DDX5 (Probable ATP-dependent RNA helicase DDX5) in Felis catus

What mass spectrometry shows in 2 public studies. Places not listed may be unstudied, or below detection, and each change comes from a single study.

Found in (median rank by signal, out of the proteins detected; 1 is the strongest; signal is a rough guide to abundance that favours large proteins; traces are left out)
renal medulla; #590 of 2400 (1 study)
oocytes; #770 of 3200 (1 study)
renal cortex; #840 of 2600 (1 study)